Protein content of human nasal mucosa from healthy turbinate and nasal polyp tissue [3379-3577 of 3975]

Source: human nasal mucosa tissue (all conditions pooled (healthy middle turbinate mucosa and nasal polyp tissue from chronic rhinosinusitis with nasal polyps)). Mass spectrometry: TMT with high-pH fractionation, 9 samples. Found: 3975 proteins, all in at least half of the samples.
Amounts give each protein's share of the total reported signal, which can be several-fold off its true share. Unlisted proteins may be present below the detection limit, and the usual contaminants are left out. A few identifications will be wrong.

| Symbol | Name | Share (ppm) |
| --- | --- | --- |
| SMAP1 | Stromal membrane-associated protein 1 | 40 |
| FAM98B | Protein FAM98B | 39 |
| SDHC | Succinate dehydrogenase cytochrome b560 subunit, mitochondrial | 39 |
| KIF1B | Kinesin-like protein KIF1B | 39 |
| COMMD7 | COMM domain-containing protein 7 | 39 |
| SCRN2 | Secernin-2 | 39 |
| C1GALT1 | Glycoprotein-N-acetylgalactosamine 3-beta-galactosyltransferase 1 | 39 |
| C1QBP | Complement component 1 Q subcomponent-binding protein, mitochondrial | 39 |
| IGHV3-7 | Immunoglobulin heavy variable 3-7 | 39 |
| TUBGCP2 | Gamma-tubulin complex component 2 | 39 |
| EEFSEC | Selenocysteine-specific elongation factor | 39 |
| MAPRE2 | Microtubule-associated protein RP/EB family member 2 | 39 |
| FIBP | Acidic fibroblast growth factor intracellular-binding protein | 39 |
| CPVL | Probable serine carboxypeptidase CPVL | 39 |
| SOS1 | Son of sevenless homolog 1 | 39 |
| SARDH | Sarcosine dehydrogenase, mitochondrial | 39 |
| ATP8A1 | Phospholipid-transporting ATPase IA | 39 |
| RAB29 | Ras-related protein Rab-7L1 | 39 |
| ANK2 | Ankyrin-2 | 39 |
| ARAP1 | Arf-GAP with Rho-GAP domain, ANK repeat and PH domain-containing protein 1 | 39 |
| GGA2 | ADP-ribosylation factor-binding protein GGA2 | 38 |
| SLC35C1 | GDP-fucose transporter 1 | 38 |
| AACS | Acetoacetyl-CoA synthetase | 38 |
| SH3GL1 | Endophilin-A2 | 38 |
| STK3 | Serine/threonine-protein kinase 3 | 38 |
| NDUFB5 | NADH dehydrogenase [ubiquinone] 1 beta subcomplex subunit 5, mitochondrial | 38 |
| CLPTM1 | Putative lipid scramblase CLPTM1 | 38 |
| IDUA | Alpha-L-iduronidase | 38 |
| ELOC | Elongin-C | 38 |
| FNTA | Protein farnesyltransferase/geranylgeranyltransferase type-1 subunit alpha | 38 |
| FIS1 | Mitochondrial fission 1 protein | 38 |
| COA3 | Cytochrome c oxidase assembly factor 3 homolog, mitochondrial | 38 |
| UAP1L1 | UDP-N-acetylhexosamine pyrophosphorylase-like protein 1 | 38 |
| CGN | Cingulin | 38 |
| BYSL | Bystin | 38 |
| EMC3 | ER membrane protein complex subunit 3 | 38 |
| SGTA | Small glutamine-rich tetratricopeptide repeat-containing protein alpha | 38 |
| LGMN | Legumain | 38 |
| ACYP1 | Acylphosphatase-1 | 38 |
| MICALL2 | MICAL-like protein 2 | 38 |
| GTF3C3 | General transcription factor 3C polypeptide 3 | 38 |
| PCBD2 | Pterin-4-alpha-carbinolamine dehydratase 2 | 38 |
| COX7A1 | Cytochrome c oxidase subunit 7A1, mitochondrial | 38 |
| PPP1R12B | Protein phosphatase 1 regulatory subunit 12B | 38 |
| ARMH3 | Armadillo-like helical domain-containing protein 3 | 38 |
| NISCH | Nischarin | 38 |
| BACC1 | BPTF-associated chromatin complex component 1 | 38 |
| RPL22 | Large ribosomal subunit protein eL22 | 37 |
| PREB | Guanine nucleotide-exchange factor SEC12 | 37 |
| RTCA | RNA 3'-terminal phosphate cyclase | 37 |
| MAGT1 | Dolichyl-diphosphooligosaccharide--protein glycosyltransferase subunit MAGT1 | 37 |
| UFC1 | Ubiquitin-fold modifier-conjugating enzyme 1 | 37 |
| GTF2H4 | General transcription factor IIH subunit 4 | 37 |
| TFG | Protein TFG | 37 |
| NFIC | Nuclear factor 1 C-type | 37 |
| SUMO2 | Small ubiquitin-related modifier 2 | 37 |
| GPHN | Gephyrin | 37 |
| IFI44 | Interferon-induced protein 44 | 37 |
| MLYCD | Malonyl-CoA decarboxylase, mitochondrial | 37 |
| IFT70B | Intraflagellar transport protein 70B | 37 |
| CIAPIN1 | Anamorsin | 37 |
| CRYBG3 | Very large A-kinase anchor protein | 37 |
| MARK2 | Serine/threonine-protein kinase MARK2 | 37 |
| ARL5B | ADP-ribosylation factor-like protein 5B | 37 |
| CRELD2 | Protein disulfide isomerase CRELD2 | 37 |
| NFATC2 | Nuclear factor of activated T-cells, cytoplasmic 2 | 37 |
| DNAJC7 | DnaJ homolog subfamily C member 7 | 37 |
| SYTL1 | Synaptotagmin-like protein 1 | 37 |
| ITGA4 | Integrin alpha-4 | 37 |
| ADI1 | Acireductone dioxygenase | 37 |
| LDB3 | LIM domain-binding protein 3 | 37 |
| GNPNAT1 | Glucosamine 6-phosphate N-acetyltransferase | 37 |
| DNAJB6 | DnaJ homolog subfamily B member 6 | 37 |
| MYG1 | MYG1 exonuclease | 37 |
| WDR81 | WD repeat-containing protein 81 | 37 |
| NUP85 | Nuclear pore complex protein Nup85 | 36 |
| DIP2A | Disco-interacting protein 2 homolog A | 36 |
| UBR7 | Putative E3 ubiquitin-protein ligase UBR7 | 36 |
| TNPO2 | Transportin-2 | 36 |
| MTMR6 | Phosphatidylinositol-3,5-bisphosphate 3-phosphatase MTMR6 | 36 |
| ALYREF | THO complex subunit 4 | 36 |
| ITPR2 | Inositol 1,4,5-trisphosphate-gated calcium channel ITPR2 | 36 |
| SERPINB8 | Serpin B8 | 36 |
| PTGR3 | Prostaglandin reductase 3 | 36 |
| PTPRF | Receptor-type tyrosine-protein phosphatase F | 36 |
| DDR2 | Discoidin domain-containing receptor 2 | 36 |
| PRMT2 | Protein arginine N-methyltransferase 2 | 36 |
| TBC1D13 | TBC1 domain family member 13 | 36 |
| HAPLN3 | Hyaluronan and proteoglycan link protein 3 | 36 |
| MGAT1 | Alpha-1,3-mannosyl-glycoprotein 2-beta-N-acetylglucosaminyltransferase | 36 |
| RPS6KA2 | Ribosomal protein S6 kinase alpha-2 | 36 |
| POLR2L | DNA-directed RNA polymerases I, II, and III subunit RPABC5 | 36 |
| CFHR3 | Complement factor H-related protein 3 | 36 |
| GIGYF2 | GRB10-interacting GYF protein 2 | 36 |
| GLA | Alpha-galactosidase A | 36 |
| RALGAPA2 | Ral GTPase-activating protein subunit alpha-2 | 36 |
| CDH13 | Cadherin-13 | 36 |
| ITLN1 | Intelectin-1 | 36 |
| INPP1 | Inositol polyphosphate 1-phosphatase | 35 |
| RBM25 | RNA-binding protein 25 | 35 |
| CYP4X1 | Cytochrome P450 4X1 | 35 |
| SNX4 | Sorting nexin-4 | 35 |
| COBLL1 | Cordon-bleu protein-like 1 | 35 |
| XAB2 | Pre-mRNA-splicing factor SYF1 | 35 |
| RHOT2 | Mitochondrial Rho GTPase 2 | 35 |
| FCSK | L-fucose kinase | 35 |
| PPM1F | Protein phosphatase 1F | 35 |
| RAB1B | Ras-related protein Rab-1B | 35 |
| EMG1 | Ribosomal RNA small subunit methyltransferase NEP1 | 35 |
| MAPK14 | Mitogen-activated protein kinase 14 | 35 |
| UTP20 | Small subunit processome component 20 homolog | 35 |
| MTX1 | Metaxin-1 | 35 |
| WDR54 | WD repeat-containing protein 54 | 35 |
| CYBA | Cytochrome b-245 light chain | 35 |
| XPOT | Exportin-T | 35 |
| GPATCH8 | G patch domain-containing protein 8 | 35 |
| PRX | Periaxin | 35 |
| TUBAL3 | Tubulin alpha chain-like 3 | 35 |
| NAXD | ATP-dependent (S)-NAD(P)H-hydrate dehydratase | 35 |
| SUPT5H | Transcription elongation factor SPT5 | 35 |
| NF1 | Neurofibromin | 34 |
| TRIM26 | Tripartite motif-containing protein 26 | 34 |
| PANK4 | 4'-phosphopantetheine phosphatase | 34 |
| IGLV2-11 | Immunoglobulin lambda variable 2-11 | 34 |
| CTSH | Pro-cathepsin H | 34 |
| PPP1CA | Serine/threonine-protein phosphatase PP1-alpha catalytic subunit | 34 |
| MTHFS | 5-formyltetrahydrofolate cyclo-ligase | 34 |
| SGCD | Delta-sarcoglycan | 34 |
| THY1 | Thy-1 membrane glycoprotein | 34 |
| MOB4 | MOB-like protein phocein | 34 |
| RARS2 | Probable arginine--tRNA ligase, mitochondrial | 34 |
| UBE2R2 | Ubiquitin-conjugating enzyme E2 R2 | 34 |
| SRCAP | Helicase SRCAP | 34 |
| NDUFB1 | NADH dehydrogenase [ubiquinone] 1 beta subcomplex subunit 1 | 33 |
| MGST1 | Microsomal glutathione S-transferase 1 | 33 |
| WBP11 | WW domain-binding protein 11 | 33 |
| PGP | Glycerol-3-phosphate phosphatase | 33 |
| ST6GALNAC1 | Alpha-N-acetylgalactosaminide alpha-2,6-sialyltransferase 1 | 33 |
| FBP2 | Fructose-1,6-bisphosphatase isozyme 2 | 33 |
| ARPIN | Arpin | 33 |
| CALHM5 | Calcium homeostasis modulator protein 5 | 33 |
| IFI35 | Interferon-induced 35 kDa protein | 33 |
| HES1 | Transcription factor HES-1 | 33 |
| FAF1 | FAS-associated factor 1 | 33 |
| ARFGEF1 | Brefeldin A-inhibited guanine nucleotide-exchange protein 1 | 33 |
| CZIB | CXXC motif containing zinc binding protein | 33 |
| RMDN2 | Regulator of microtubule dynamics protein 2 | 33 |
| SRP72 | Signal recognition particle subunit SRP72 | 33 |
| LSM2 | U6 snRNA-associated Sm-like protein LSm2 | 33 |
| MFSD10 | Major facilitator superfamily domain-containing protein 10 | 33 |
| ARB2A | Cotranscriptional regulator ARB2A | 33 |
| SLFN11 | Schlafen family member 11 | 33 |
| BAIAP2L1 | BAR/IMD domain-containing adapter protein 2-like 1 | 33 |
| UBE4B | Ubiquitin conjugation factor E4 B | 33 |
| CD81 | CD81 antigen | 33 |
| LSAMP | Limbic system-associated membrane protein | 33 |
| ACAD10 | Acyl-CoA dehydrogenase family member 10 | 33 |
| SRSF3 | Serine/arginine-rich splicing factor 3 | 32 |
| WDR5 | WD repeat-containing protein 5 | 32 |
| FES | Tyrosine-protein kinase Fes/Fps | 32 |
| ACTN2 | Alpha-actinin-2 | 32 |
| TBC1D2 | TBC1 domain family member 2A | 32 |
| VAMP2 | Vesicle-associated membrane protein 2 | 32 |
| EPS8 | Epidermal growth factor receptor kinase substrate 8 | 32 |
| WDR91 | WD repeat-containing protein 91 | 32 |
| GNG7 | Guanine nucleotide-binding protein G(I)/G(S)/G(O) subunit gamma-7 | 32 |
| MRTFB | Myocardin-related transcription factor B | 32 |
| ABR | Active breakpoint cluster region-related protein | 32 |
| RDH11 | Retinol dehydrogenase 11 | 32 |
| DNAJC9 | DnaJ homolog subfamily C member 9 | 32 |
| CHUK | Inhibitor of nuclear factor kappa-B kinase subunit alpha | 32 |
| RUNX2 | Runt-related transcription factor 2 | 32 |
| NDUFB8 | NADH dehydrogenase [ubiquinone] 1 beta subcomplex subunit 8, mitochondrial | 32 |
| HSCB | Iron-sulfur cluster co-chaperone protein HscB | 32 |
| HLA-DPB1 | HLA class II histocompatibility antigen, DP beta 1 chain | 32 |
| ARHGAP6 | Rho GTPase-activating protein 6 | 32 |
| HLA-DPA1 | HLA class II histocompatibility antigen, DP alpha 1 chain | 32 |
| RASA4B | Ras GTPase-activating protein 4B | 31 |
| CDK5 | Cyclin-dependent kinase 5 | 31 |
| MARCKSL1 | MARCKS-related protein | 31 |
| DHRS7B | Dehydrogenase/reductase SDR family member 7B | 31 |
| RBM42 | RNA-binding protein 42 | 31 |
| THOC3 | THO complex subunit 3 | 31 |
| MTHFR | Methylenetetrahydrofolate reductase (NADPH) | 31 |
| NDUFA12 | NADH dehydrogenase [ubiquinone] 1 alpha subcomplex subunit 12 | 31 |
| DNAJC2 | DnaJ homolog subfamily C member 2 | 31 |
| BROX | BRO1 domain-containing protein BROX | 31 |
| WBP2 | WW domain-binding protein 2 | 31 |
| SPINT1 | Kunitz-type protease inhibitor 1 | 31 |
| GHDC | GH3 domain-containing protein | 31 |
| SPIN1 | Spindlin-1 | 31 |
| THEMIS2 | Protein THEMIS2 | 31 |
| CHD2 | Chromodomain-helicase-DNA-binding protein 2 | 31 |
| CSK | Tyrosine-protein kinase CSK | 31 |
| PARVB | Beta-parvin | 31 |
| UBE2K | Ubiquitin-conjugating enzyme E2 K | 31 |
| CAMK1D | Calcium/calmodulin-dependent protein kinase type 1D | 31 |
| STK4 | Serine/threonine-protein kinase 4 | 31 |
| C11orf54 | Ester hydrolase C11orf54 | 30 |